Mus musculus Ppie (Peptidyl-prolyl cis-trans isomerase E) [Q9QZH3]

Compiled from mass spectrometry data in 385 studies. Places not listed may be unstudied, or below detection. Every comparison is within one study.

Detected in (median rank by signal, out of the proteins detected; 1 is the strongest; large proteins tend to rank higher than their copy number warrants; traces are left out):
blood myeloid cells; no. 500 of 6000 (1 study)
pluripotent stem cells; no. 920 of 7000 (1 study)
hepatoma cells; no. 1000 of 8600 (1 study)
lung tumor; no. 770 of 4400 (1 study)
E0771 cells; no. 970 of 6000 (1 study)
spermatogonia; no. 1200 of 5900 (2 studies, 810 to 1600)
BMA3.1A7 cells; no. 1200 of 5500 (1 study)
hematopoietic progenitor cells; no. 1400 of 6600 (1 study)
preCFU-E bone marrow progenitors; no. 1100 of 4400 (1 study)
CD8+ T cells; no. 1400 of 6500 (15 studies, middle half 1400 to 1800)
ML-1 cells; no. 1500 of 7000 (1 study)
J774A.1 cells; no. 1400 of 5900 (1 study)
activated B cells; no. 1600 of 7800 (2 studies, 1500 to 1700)
blood progenitor cells; no. 1700 of 8300 (1 study)
retinal progenitor cells; no. 1300 of 4700 (1 study)
preMegE bone marrow progenitors; no. 1300 of 4200 (1 study)
MEF cells; no. 1400 of 5100 (1 study)
colon (Mus musculus with Citrobacter rodentium); no. 1400 of 4700 (1 study)
lymph node T cells; no. 1700 of 7000 (1 study)
pre-B cells; no. 1100 of 3000 (2 studies, 720 to 1500)
LSK hematopoietic stem and progenitor cells; no. 810 of 1500 (1 study)
B cells; no. 1700 of 6800 (2 studies, 1400 to 2000)
Hoxb8 progenitor cells; no. 1500 of 4800 (1 study)
spleen B cells; no. 1700 of 5900 (2 studies, 1600 to 1800)
macrophages; no. 1600 of 5500 (2 studies, 1300 to 2000)
jejunum; no. 1900 of 7600 (2 studies, 1400 to 2500)
activated T cells; no. 1100 of 2300 (1 study)
Pfa1 embryonic fibroblasts; no. 1200 of 2800 (1 study)
calvaria; no. 1500 of 4600 (1 study)
spleen T cells; no. 1300 of 3300 (1 study)
thymus; no. 2000 of 7800 (3 studies, 1900 to 2400)
Hoxb8-FL cells; no. 1200 of 2600 (1 study)
pancreas; no. 2100 of 7400 (2 studies, 1600 to 2500)
embryonic stem cells; no. 1700 of 5000 (23 studies, middle half 1400 to 2200)
induced regulatory T cells; no. 1500 of 3800 (1 study)
CD4+ T cells; no. 2000 of 7100 (7 studies, 1400 to 2100)
splenic red pulp macrophages; no. 2000 of 6400 (1 study)
spleen; no. 2100 of 7000 (10 studies, middle half 1700 to 2400)
naive CD8+ T cells; no. 1700 of 4700 (2 studies, 1600 to 1800)
colon epithelium (Mus musculus with Citrobacter rodentium); no. 2000 of 6300 (1 study)
striatum; no. 2200 of 7800 (3 studies, 99 to 4600)
GT1-7 cells; no. 1600 of 4200 (1 study)
intestine; no. 2200 of 7600 (3 studies, 1200 to 2200)
bone marrow pro/pre-B cells; no. 1600 of 4200 (1 study)
glomerulus; no. 2200 of 7400 (2 studies, 1600 to 2800)
spinal cord neural stem cells; no. 1900 of 5400 (1 study)
hematopoietic stem cells; no. 1800 of 5100 (2 studies, 1000 to 2600)
immortalized bone marrow-derived macrophages; no. 1700 of 4400 (5 studies, 1600 to 2600)
neural retina; no. 2000 of 6200 (2 studies, 2000 to 2100)
Ba/F3 cells; no. 1800 of 4900 (3 studies, 1400 to 2500)
intestinal epithelial cells; no. 2200 of 7300 (1 study)
spermatocytes; no. 2200 of 7000 (1 study)
forearm bone; no. 2100 of 6400 (1 study)
pancreatic epithelial cells; no. 1900 of 5400 (1 study)
podocytes; no. 2300 of 7400 (1 study)
femur; no. 2100 of 6200 (1 study)
AML cells; no. 2000 of 5600 (1 study)
neuroblastoma tumor; no. 2400 of 8200 (2 studies, 2400 to 2500)
pelvis; no. 2100 of 6100 (1 study)
Neuro-2a cells; no. 2200 of 6900 (3 studies, 950 to 2500)
colon epithelial cells; no. 2300 of 6800 (3 studies, 1800 to 2500)
brain endothelial cells; no. 2300 of 7200 (1 study)
lung fibroblasts; no. 2300 of 7100 (1 study)
T cells; no. 2200 of 6100 (3 studies, 1700 to 2700)
bone marrow inflammatory monocytes; no. 2300 of 6700 (1 study)
neural stem cells; no. 2100 of 6000 (2 studies, 1900 to 2400)
embryonic fibroblasts; no. 2200 of 6400 (15 studies, middle half 1800 to 2700)
cytotoxic T cells; no. 2300 of 6600 (5 studies, 1700 to 2400)
NIH-3T3 cells; no. 2100 of 5300 (6 studies, 1600 to 2200)
hepatocytes; no. 2300 of 6600 (3 studies, 1600 to 3300)
mini-oocytes; no. 2300 of 6000 (1 study)
CGR8 cells; no. 2300 of 6000 (1 study)
pancreatic cancer cells; no. 2500 of 7100 (1 study)
mammary tumor cells; no. 1500 of 2700 (1 study)
LLC cells; no. 2200 of 5500 (1 study)
ovary; no. 2500 of 6900 (2 studies, 1500 to 3400)
RAW264.7 cells (Mus musculus with Streptococcus suis); no. 1600 of 2800 (1 study)
IMG microglial cells; no. 2600 of 7700 (2 studies, 2300 to 2900)
small intestine epithelium; no. 2100 of 4900 (1 study)
natural killer cells; no. 2100 of 4600 (2 studies, 1800 to 2300)
Hepa 1-6 cells; no. 2400 of 6100 (2 studies, 1400 to 3400)
RAW264.7 cells; no. 2200 of 5100 (4 studies, 1600 to 2900)
thoracic aorta; no. 2800 of 7900 (1 study)
blastocyst; no. 2100 of 4400 (3 studies, 2100 to 2500)
embryo head; no. 2700 of 7400 (1 study)
liver sinusoidal endothelial cells; no. 2600 of 6500 (1 study)
oocytes; no. 1900 of 3700 (1 study)
bone marrow-derived macrophages; no. 2500 of 6200 (7 studies, 1900 to 4000)
microglia; no. 2500 of 6300 (5 studies, 1400 to 3700)
Th17 cells; no. 2500 of 6000 (1 study)
bone marrow; no. 2800 of 7600 (2 studies, 2300 to 3300)
head; no. 2400 of 5800 (1 study)
AML12 cells; no. 2400 of 5600 (2 studies, 1800 to 3000)
activated splenocytes; no. 2300 of 5000 (1 study)
paw skin; no. 2700 of 6900 (2 studies, 2400 to 3000)
glomeruli; no. 3200 of 9700 (1 study)
spinal cord stem cell cultures; no. 2300 of 4900 (1 study)
naive CD4+ T cells; no. 2000 of 3800 (3 studies, 2000 to 2800)
MutuDC cells; no. 2600 of 6400 (1 study)
pancreatic islets; no. 3000 of 8400 (3 studies, 2700 to 5500)
γδT17 cells; no. 2600 of 6100 (1 study)
full-grown oocytes; no. 2000 of 3800 (2 studies, 1800 to 2300)
intestinal crypts; no. 2100 of 4100 (1 study)
NSC-34 cells; no. 2600 of 6300 (1 study)
colon; no. 3100 of 8800 (3 studies, 2500 to 4300)
mIMCD-3 cells; no. 2300 of 4700 (1 study)
peritoneal macrophages; no. 2800 of 6800 (1 study)
quadriceps muscle; no. 2200 of 4200 (2 studies, 1800 to 2600)
marginal zone B cells; no. 2400 of 4900 (1 study)
splenic marginal zone B cells; no. 2400 of 4900 (1 study)
dentate gyrus granule cell layer; no. 2100 of 3700 (1 study)
KP-1 cells; no. 2100 of 3600 (1 study)
lung adenocarcinoma cells; no. 2500 of 5500 (1 study)
KPK cells; no. 2100 of 3700 (1 study)
N9 microglia; no. 2700 of 6300 (1 study)
T-cell blasts; no. 2200 of 4100 (1 study)
cardiac outflow tract; no. 2700 of 6200 (1 study)
skeletal muscle; no. 2600 of 5600 (4 studies, 2300 to 3300)
cultured microglia; no. 2900 of 7000 (1 study)
B16 cells; no. 2600 of 5600 (1 study)
intestinal organoids; no. 2600 of 5300 (2 studies, 1900 to 3200)
posterior presomitic mesoderm; no. 3000 of 7400 (1 study)
small cell lung cancer cells; no. 2700 of 5700 (1 study)
lung; no. 2900 of 7000 (9 studies, middle half 2400 to 3700)
embryonic cerebral cortex; no. 2800 of 6200 (2 studies, 2200 to 3400)
forebrain; no. 3200 of 7600 (1 study)
lineage-negative bone marrow cells; no. 2300 of 4000 (1 study)
somites; no. 3200 of 7500 (1 study)
cerebellum; no. 3000 of 6700 (4 studies, 2500 to 3800)
gastruloids; no. 2600 of 5000 (1 study)
forebrain excitatory neurons; no. 2500 of 4700 (1 study)
gastrocnemius muscle; no. 2500 of 4700 (2 studies, 1900 to 3200)
immortalized macrophages; no. 2600 of 4900 (1 study)
round spermatids; no. 2900 of 6100 (2 studies, 2600 to 3300)
peritoneal mast cells; no. 2600 of 4700 (1 study)
gastric epithelial cells; no. 2500 of 4400 (1 study)
anterior presomitic mesoderm; no. 3300 of 7500 (1 study)
Hoxb8-derived macrophages; no. 2700 of 5100 (2 studies, 2400 to 3000)
calvarial osteoblasts; no. 2600 of 4800 (1 study)
bone marrow neutrophils; no. 2400 of 4100 (2 studies, 2100 to 2700)
primary myoblasts; no. 2700 of 5000 (2 studies, 2600 to 2700)
activated CD4+ T cells; no. 2600 of 4600 (2 studies, 2100 to 3100)
Th2 cells; no. 3200 of 7200 (2 studies, 1800 to 4700)
C2C12 cells; no. 3000 of 6100 (2 studies, 2800 to 3200)
late 1-cell embryo; no. 2800 of 5200 (2 studies, 2400 to 3200)
small intestine; no. 3000 of 6000 (2 studies, 2600 to 3400)
BV-2 cells; no. 3100 of 6200 (3 studies, 2000 to 3200)
left ventricle; no. 2800 of 5000 (2 studies, 2200 to 3300)
embryo; no. 2900 of 5400 (2 studies)
NCU10K cells; no. 2400 of 3600 (1 study)
peritoneal exudate cells; no. 2700 of 4700 (1 study)
large intestine; no. 3400 of 7300 (1 study)
bone marrow monocytes; no. 2600 of 4100 (1 study)
kidney; no. 3300 of 6600 (10 studies, middle half 2700 to 4200)
retina; no. 2700 of 4500 (7 studies, 1800 to 3100)
lung neutrophils; no. 2600 of 4200 (1 study)
Paneth cells; no. 2700 of 4600 (1 study)
MH22a cells; no. 3200 of 6300 (1 study)
mast cells; no. 3300 of 6600 (1 study)
cortical astrocytes; no. 3300 of 6500 (1 study)
adipose tissue; no. 3300 of 6500 (1 study)
muscle stem cells; no. 3100 of 5800 (2 studies, 3000 to 3200)
CLU177 cells; no. 2600 of 4100 (1 study)
MII oocytes; no. 3000 of 5200 (2 studies, 2600 to 3400)
stomach; no. 3600 of 7700 (3 studies, 2500 to 3600)
testis; no. 3500 of 7200 (5 studies, 2200 to 4400)
fetal liver HSPCs; no. 2600 of 3800 (1 study)
gonadal adipose tissue; no. 3400 of 6400 (1 study)
astrocytes; no. 3500 of 6800 (2 studies, 2900 to 4100)
Paneth cells (Mus musculus with Salmonella enterica); no. 2900 of 4600 (1 study)
C2C12 myotubes; no. 2600 of 3800 (3 studies, 2100 to 4000)
cortical GFP-negative cells; no. 2900 of 4700 (1 study)
sciatic nerve; no. 3500 of 6700 (4 studies, 2800 to 4100)
heart; no. 3100 of 4900 (11 studies, middle half 2300 to 3400)
soleus muscle; no. 3200 of 5100 (2 studies, 3100 to 3200)
fibroblasts; no. 3600 of 6400 (2 studies, 2900 to 4300)
iKras PDAC cells; no. 3200 of 5100 (1 study)
brown adipose tissue; no. 3500 of 6000 (2 studies, 3500 to 3600)
cortical neurons (Mus musculus with West Nile virus); no. 3200 of 4800 (1 study)
liver; no. 3500 of 6000 (39 studies, middle half 2600 to 4100)
diaphragm; no. 3600 of 6100 (1 study)
epididymal white adipose tissue; no. 3400 of 5500 (4 studies, 2300 to 4700)
subcutaneous white adipose tissue; no. 3900 of 7100 (2 studies, 3200 to 4700)
cortical neurons; no. 3800 of 6500 (4 studies, 2600 to 5200)
pericytes; no. 3300 of 5000 (1 study)
neocortex; no. 3400 of 5100 (1 study)
LM3 cells; no. 3700 of 5800 (1 study)
brain; no. 4200 of 7400 (11 studies, middle half 2700 to 4500)
MIN6 cells; no. 4500 of 8300 (1 study)
tenocytes; no. 3900 of 6200 (1 study)
subcutaneous adipose tissue; no. 4000 of 6200 (2 studies, 2200 to 5800)
preosteoclasts; no. 3800 of 5600 (1 study)
cerebral cortex; no. 4200 of 6800 (3 studies, 3200 to 4200)
gonadal white adipocytes; no. 4500 of 7600 (1 study)
visceral adipose tissue; no. 4200 of 6300 (2 studies, 2600 to 5800)
hippocampus; no. 4600 of 6700 (5 studies, 3500 to 4800)
B16-F10 cells; no. 4900 of 7400 (1 study)
kidney glomerulus; no. 5400 of 8800 (1 study)
dorsal root ganglion; no. 5400 of 8800 (2 studies, 4100 to 6800)
spinal cord macrophages; no. 5400 of 8400 (1 study)

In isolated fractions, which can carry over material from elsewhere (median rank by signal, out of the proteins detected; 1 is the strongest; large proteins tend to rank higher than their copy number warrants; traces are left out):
cultured cancer cell lines, extracellular vesicles; no. 110 of 1400 (1 study)
brain, peptide fraction (molecular weight cut-off filtrate); no. 120 of 630 (1 study)
brain endothelial cells, extracellular vesicles; no. 520 of 4900 (1 study)
pluripotent stem cells, chromatin; no. 680 of 5600 (1 study)
liver, pericentric heterochromatin; no. 470 of 2100 (1 study)
embryonic stem cells, nucleus; no. 850 of 6700 (1 study)
brain, pericentric heterochromatin; no. 660 of 2800 (1 study)
brain, nucleus; no. 700 of 3100 (1 study)
liver, nucleus; no. 720 of 2800 (1 study)
C2C12 cells, nucleus; no. 1100 of 5800 (1 study)
embryonic stem cells, nuclear extract; no. 960 of 3800 (1 study)
embryonic stem cells, chromatin; no. 1200 of 6100 (2 studies)
brain microvessels, microvascular fragments; no. 1600 of 9100 (1 study)
mesothelial cells, cytosol; no. 1100 of 4200 (1 study)
gastrocnemius muscle, soluble fraction; no. 1200 of 4300 (1 study)
stem cells, chromatin; no. 1200 of 4300 (1 study)
bone marrow, cytoplasm; no. 1700 of 7300 (1 study)
kidney, nuclear extract; no. 1700 of 7200 (1 study)
liver, nuclear extract; no. 1800 of 6500 (1 study)
mesothelial cells, membranes; no. 1700 of 6000 (1 study)
striatum, synaptosomes; no. 2000 of 7800 (1 study)

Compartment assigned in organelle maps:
nucleus, non-chromatin; E14TG2a cells
nucleus; liver

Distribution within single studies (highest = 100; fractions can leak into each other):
fractions of neural stem cells: nucleus 100, cytosol 54, whole 39
fractions of 4T1 cells: small extracellular vesicles 100, large extracellular vesicles 61, 2800 g pellet 60, blebbisomes 36

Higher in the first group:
secreted proteins in concentrated culture supernatant of mouse 9091 pancreatic cancer cells | trametinib plus nintedanib (7 days) vs untreated | 1.6× (n=3)
EpCAM+ colonic epithelial cells sorted from distal colon of C57BL/6 mice | wild-type C. rodentium-attached cells (6 dpi) vs uninfected | 1.3× (n=3)
EpCAM+ colonic epithelial cells sorted from distal colon of C57BL/6 mice | CRM12 C. rodentium-attached cells (6 dpi) vs uninfected | 1.3× (n=3)
mouse E14Tg2a embryonic stem cells | PD0325901 only (CHIR99021 withdrawn) for 1 day vs 2iL | 2× (n=3)
hypothalamus of male diet-induced obese C57BL/6J mice | GLP-1RA vs vehicle | 1.7× (n=5)
intestinal epithelial cells isolated from the colon of mice | wild-type Citrobacter rodentium infection vs uninfected | 1.4× (n=2)
mouse NIH-3T3 fibroblasts | valinomycin with oleic acid vs valinomycin alone | quantified only in Valinomycin + oleic acid (n=3)
mouse RAW264.7 macrophage cells | heat stress vs control | 2.4× (n=3)

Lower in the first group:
cytoplasmic fraction of bone marrow cells from INR leukemic mice co-cultured with bone marrow endothelial cells | Compound 27 Elovl1 inhibitor (5 days) vs vehicle | 1.9× (n=3)
neutrophils differentiated from mouse Hoxb8 cells for 4 days vs mouse Hoxb8 cell-derived progenitors, before differentiation | day 4 neutrophils vs day 0 progenitors, control cells | 3× (n=3)
immortalized bone-marrow-derived macrophages from mice | transfected Kdo2-lipid A (1 ng/mL, 24 h) vs untreated | 1.6× (n=3)
mini-gut organoids grown from mouse Lgr5+ intestinal stem cells in Matrigel | differentiated enterocyte-like state (Wnt inhibition with IWP-2) vs crypt-like state (Wnt stimulation with CHIR99021) | 1.5× (n=3)
mini-gut organoids grown in Matrigel from mouse Lgr5+ intestinal stem cells | differentiated (Wnt inhibition, IWP-2) vs crypt-like (Wnt stimulation, CHIR99021) | 1.5× (n=3)
kidney of C57BL/6J mice | 4 weeks vs 1 week of age | 1.8× (n=10)
microdissected small cell lung cancer tumor areas from formalin-fixed lungs of RPF genetically engineered mice | cisplatin-treated alveolar lesions vs vehicle-treated central lesions | 8× (n=3)
neocortex lysate of CD-1 mice | E15.5 vs E14 | 1.8× (n=3)
primary hepatocytes isolated from liver of adult male C57BL/6NTac mice and 2D-cultured vs liver of adult male C57BL/6NTac mice | 24 h 2D culture of primary hepatocytes vs whole liver | 1.6× (n=8)

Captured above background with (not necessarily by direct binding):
streptavidin pull-downs from mouse embryonic stem cells expressing a p300 proximity-labelling fusion | biotin-labelled p300 proximity pull-down vs no-biotin control | quantified only in Plus biotin (n=6)
streptavidin pull-downs from mouse gastruloids expressing a p300 proximity-labelling fusion | biotin-labelled p300 proximity pull-down vs no-biotin control | 6.4× (n=3)
benzonase-treated chromatin immunoprecipitates from formaldehyde-crosslinked liver of C57BL/6N mice | PROX1 pull-down vs IgG control, with benzonase | quantified only in PROX1 (n=4)
streptavidin pull-downs with biotinylated RNA oligonucleotides from lysate of mouse NSC-34 cells | Biotin-pd7SK pull-down vs scrambled Biotin-scr control | 12× (n=3)

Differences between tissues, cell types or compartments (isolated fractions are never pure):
Mus musculus | brain capillary fraction vs whole brain lysate | 2.9× higher (n=4)
Mus musculus | GFP-positive interneurons vs GFP-negative cells, both sham | 2.3× higher (n=6)
Mus musculus nuclear extract | lung vs liver, ZT7 | 1.6× lower (n=3)
mouse neural stem cells | nucleus vs whole cell input | 2.5× higher (n=4)
mouse neural stem cells | nucleus vs cytosol | 1.8× higher (n=4)
Mus musculus | outer nuclear layer vs photoreceptor segments, in control mice | 8.3× higher (n=6)
Mus musculus T-cell blasts | exosomes vs parental cell lysate | 3× higher (n=3)